**Protein changes in Pseudomonas syringae pv. tomato DC3000 after long-term serial passaging compared with the ancestral strain (1 to 165 of 662)**

Pseudomonas syringae pv. tomato DC3000 was serially passaged for many generations in standard laboratory culture, and evolved populations were compared with their ancestor, both grown in KB medium. Building a flagellum needs more than 50 genes under the master activator FleQ and is metabolically costly. The evolved lines acquired mutations in fleQ, dksA and glnE, all of which affect flagellar biosynthesis.

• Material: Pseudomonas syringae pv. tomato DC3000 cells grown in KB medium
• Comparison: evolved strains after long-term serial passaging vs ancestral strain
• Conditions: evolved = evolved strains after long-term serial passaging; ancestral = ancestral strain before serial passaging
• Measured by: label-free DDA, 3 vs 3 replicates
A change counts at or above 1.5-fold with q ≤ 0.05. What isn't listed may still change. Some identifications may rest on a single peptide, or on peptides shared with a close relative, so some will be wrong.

Of 2825 proteins tested, 217 were higher and 445 lower in “evolved” than in “ancestral”.

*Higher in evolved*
gene or accession,name,fold change,replicates agreeing
PSPTO_2597,,340x,3/3
PSPTO_2605,"TonB-dependent siderophore receptor, putative",170x,3/3
PSPTO_2599,,37x,3/3
PSPTO_0892,"Autotransporter, putative",18x,3/3
PSPTO_1847,"Transcriptional repressor, putative",16x,3/3
PSPTO_5279,,11x,3/3
PSPTO_2124,DUF1652 domain-containing protein,10x,3/3
PSPTO_0893,"Outer membrane protein P1, putative",6.2x,3/3
algD,GDP-mannose 6-dehydrogenase,4.7x,3/3
PSPTO_3157,DUF4880 domain-containing protein,4.3x,3/3
PSPTO_1502,"Transcriptional regulator, TetR family",4.3x,3/3
PSPTO_2486,"ABC transporter, periplasmic substrate-binding protein, putative",4.2x,2/2
metE,5-methyltetrahydropteroyltriglutamate--homocysteine methyltransferase,4.1x,3/3
PSPTO_3692,TonB-dependent siderophore receptor,3.9x,3/3
PSPTO_0894,"Lipoprotein, putative",3.8x,3/3
PSPTO_0949,DUF1631 domain-containing protein,3.7x,3/3
PSPTO_1855,"TonB-dependent receptor, putative",3.7x,3/3
PSPTO_2305,,3.5x,3/3
PSPTO_3487,"DnaK suppressor protein, putative",3.1x,3/3
PSPTO_0655,Major facilitator family transporter,3.1x,3/3
PSPTO_0897,"DNA-binding response regulator, LuxR family",3x,3/3
PSPTO_2138,"ABC transporter, periplasmic substrate-binding protein, putative",2.9x,3/3
PSPTO_1456,,2.7x,3/3
PSPTO_2608,Sco1/SenC family protein,2.6x,3/3
PSPTO_1264,,2.6x,3/3
PSPTO_4291,histidine kinase,2.6x,3/3
PSPTO_3918,UPF0260 protein PSPTO_3918,2.5x,3/3
PSPTO_4218,DUF4845 domain-containing protein,2.5x,3/3
PSPTO_2449,,2.5x,2/2
PSPTO_2527,S-adenosylmethionine-dependent methyltransferase domain-containing protein,2.5x,3/3
PSPTO_2805,D-2-hydroxyglutarate dehydrogenase,2.5x,3/3
PSPTO_1211,"Membrane protein, putative",2.4x,3/3
trmD,tRNA (guanine-N(1)-)-methyltransferase,2.4x,3/3
PSPTO_0895,Lipoprotein,2.4x,3/3
PSPTO_2609,Copper chaperone PCu(A)C,2.4x,3/3
PSPTO_5430,PAAR domain-containing protein,2.4x,3/3
PSPTO_0799,,2.4x,3/3
PSPTO_1525,tRNA threonylcarbamoyladenosine dehydratase,2.3x,3/3
PSPTO_0035,"ISPsy5, transposase",2.3x,3/3
PSPTO_0069,,2.3x,3/3
PSPTO_0068,,2.3x,3/3
PSPTO_0853,"DnaK suppressor protein, putative",2.3x,3/3
PSPTO_0111,Sigma-54 dependent transcriptional regulator,2.3x,3/3
PSPTO_4286,Methyltransferase domain-containing protein,2.2x,3/3
PSPTO_1421,,2.2x,3/3
PSPTO_3811,,2.2x,3/3
cmoB,tRNA U34 carboxymethyltransferase,2.2x,3/3
PSPTO_0064,HDOD domain-containing protein,2.2x,3/3
PSPTO_0416,Ferredoxin,2.1x,3/3
PSPTO_1527,,2.1x,3/3
PSPTO_2593,"Multidrug resistance protein, AcrA/AcrE family",2.1x,3/3
PSPTO_1307,DNA-binding heavy metal response regulator,2.1x,2/2
PSPTO_0668,Conserved domain protein,2.1x,3/3
PSPTO_2154,Sulfatase-modifying factor enzyme-like domain-containing protein,2.1x,3/3
PSPTO_5227,5-formyltetrahydrofolate cyclo-ligase,2.1x,3/3

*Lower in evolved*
id,description,fold change,replicates agreeing
PSPTO_1949,,140x,3/3
PSPTO_1950,"Flagellin FlaG, putative",72x,3/3
PSPTO_2014,,53x,2/2
PSPTO_3237,Methyl-accepting chemotaxis protein,30x,3/3
PSPTO_1334,Methyl-accepting chemotaxis protein,24x,3/3
PSPTO_2616,Methyl-accepting chemotaxis protein,22x,3/3
PSPTO_4906,ferroxidase,21x,2/2
PSPTO_5482,Response regulator,18x,3/3
PSPTO_2876,"ABC transporter, permease protein, putative",18x,3/3
PSPTO_1962,Flagellar FliJ protein,18x,2/2
PSPTO_1945,,17x,3/3
PSPTO_1936,,16x,3/3
PSPTO_3577,Methyl-accepting chemotaxis protein,16x,2/2
PSPTO_3230,"Hemolysin activator protein, HlyB family",16x,3/3
PSPTO_2895,Permease of the major facilitator superfamily,15x,3/3
PSPTO_2872,HopL1 protein,14x,3/3
PSPTO_2870,Virulence factor,14x,3/3
PSPTO_1951,,12x,3/3
PSPTO_2448,Methyl-accepting chemotaxis protein,12x,3/3
PSPTO_0975,Pentapeptide repeat domain protein,11x,3/3
PSPTO_1988,,10x,3/3
PSPTO_1918,"Glycosyl transferase, group 2 family protein",10x,2/2
PSPTO_2871,Virulence factor SrfB,10x,3/3
PSPTO_3532,Exopolysaccharide biosythesis protein PslE,9.7x,3/3
PSPTO_4516,Secreted protein,9.4x,3/3
PSPTO_1944,,9.3x,3/3
fliE,Flagellar hook-basal body complex protein FliE,8.9x,2/2
PSPTO_3699,Methyl-accepting chemotaxis protein,8.9x,2/2
PSPTO_0915,,8.3x,3/3
PSPTO_2877,Sulfatase-modifying factor enzyme-like domain-containing protein,8.2x,3/3
PSPTO_1947,"Glycosyl transferase, group 2 family protein",8x,2/2
PSPTO_2254,Methyl-accepting chemotaxis protein,7.9x,3/3
pscA,Methyl-accepting chemotaxis protein PscA,7.8x,3/3
PSPTO_2874,PpkA-related protein,7.8x,3/3
PSPTO_1968,Flagellar protein FliL,7.6x,3/3
PSPTO_5159,Methyl-accepting chemotaxis protein,7.5x,3/3
PSPTO_3282,"Lipoprotein, putative",7.4x,3/3
PSPTO_2873,Uncharacterized protein,7.1x,3/3
PSPTO_0466,Methyl-accepting chemotaxis protein,7x,3/3
PSPTO_0117,Methyl-accepting chemotaxis protein,6.9x,3/3
PSPTO_2441,Methyl-accepting chemotaxis protein,6.9x,3/3
PSPTO_4952,,6.8x,3/3
PSPTO_1953,Flagellar protein FliT,6.7x,3/3
PSPTO_1987,CheW domain protein,6.6x,3/3
PSPTO_4627,KAP NTPase domain-containing protein,6.5x,2/2
PSPTOA0032,,6.4x,3/3
PSPTO_1250,Curli production assembly/transport component CsgG,6.4x,3/3
PSPTO_1960,Flagellar assembly protein FliH,6.3x,3/3
PSPTO_4903,"Osmotically-inducible lipoprotein OsmE, putative",6.3x,3/3
PSPTO_1940,,6.2x,3/3
PSPTO_0043,Cytidine/deoxycytidylate deaminase family protein,6.2x,3/3
PSPTO_1958,,6x,3/3
PSPTO_3379,Methyl-accepting chemotaxis protein,6x,2/2
PSPTO_3680,Methyl-accepting chemotaxis protein,5.8x,2/2
PSPTO_1648,,5.8x,3/3

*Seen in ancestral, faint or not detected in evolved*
id,protein name,replicates detected
PSPTOA0008,,3/3
PSPTOA0027,,3/3
PSPTOA0031,,3/3
PSPTOA0039,,3/3
PSPTOA0065,,3/3
PSPTOA0015,,3/3
PSPTO_1059,Methyl-accepting chemotaxis protein,3/3
PSPTOA0057,,3/3
PSPTO_3229,"Filamentous hemagglutinin, intein-containing, putative",3/3
PSPTO_3524,"Chemotaxis protein CheV, putative",3/3
flgI,Flagellar P-ring protein,3/3
PSPTOA0009,,3/3
PSPTO_3580,Methyl-accepting chemotaxis protein,3/3
PSPTO_2041,Uncharacterized protein,3/3
glgA,Glycogen synthase,3/3
PSPTOA0061,,3/3
PSPTOA0014,,3/3
PSPTO_4156,"Sodium-type flagellar protein MotY, putative",3/3
PSPTO_0916,"Methyl-accepting chemotaxis protein, putative",3/3
PSPTO_2473,Periplasmic substrate-binding protein,3/3
PSPTO_5554,Methyl-accepting chemotaxis protein,3/3
PSPTO_2472,Methyl-accepting chemotaxis protein,3/3
PSPTO_0911,,3/3
PSPTO_4624,Methyl-accepting chemotaxis protein,3/3
PSPTO_3098,Methyl-accepting chemotaxis protein,3/3
PSPTO_0154,DUF1161 domain-containing protein,3/3
PSPTO_5553,Methyl-accepting chemotaxis protein,3/3
PSPTO_5385,Uncharacterized protein,3/3
PSPTO_4336,"Lipoprotein, putative",3/3
PSPTO_0993,Serine kinase/phosphatase,3/3
hrpA,Hrp pili protein HrpA,3/3
PSPTO_0263,Methyl-accepting chemotaxis protein,3/3
PSPTO_4541,Methyl-accepting chemotaxis protein,3/3
PSPTO_2859,Tellurite resistance protein TerB,3/3
PSPTO_4531,"Methyl-accepting chemotaxis protein, putative",3/3
PSPTOA0035,,3/3
PSPTO_5352,Methyl-accepting chemotaxis protein,3/3
PSPTO_1008,Methyl-accepting chemotaxis protein,3/3
PSPTO_0161,CigR,3/3
PSPTO_1977,,3/3
PSPTO_2442,CheW domain protein,3/3
PSPTO_4577,"Glycine betaine/choline OpuC ABC transporter, periplasmic substrate-binding protein",3/3
PSPTO_2878,"Lipoprotein, putative",3/3
PSPTO_2773,Hemerythrin-like domain-containing protein,3/3
PSPTO_1632,"Acetyltransferase, GNAT family",3/3
PSPTO_2260,DUF917 family protein,3/3
PSPTO_0856,RelA/SpoT domain-containing protein,3/3
PSPTO_4837,diguanylate cyclase,3/3
PSPTO_0734,MaoC-like domain protein,3/3
PSPTO_2997,Methyl-accepting chemotaxis protein,3/3
PSPTO_B0047,Uncharacterized protein,3/3
PSPTO_4953,,3/3
PSPTO_4651,"Oxidoreductase, molybdopterin-binding subunit",3/3
PSPTO_0505,diguanylate cyclase,3/3
PSPTO_1911,Response regulator/TPR domain protein,3/3

Flagellar proteins (FlaG, FliJ, FliE, the P-ring protein FlgI) and many methyl-accepting chemotaxis receptors are strongly reduced or not detected in the evolved cells, along with the effector HopL1 and the virulence factor SrfB. Several proteins encoded on the native plasmid pDC3000A were not detected after passaging, which may point to loss of that plasmid. Some TonB-dependent siderophore receptors rise. Because the evolved lines carry several mutations, not every change can be assigned to one gene.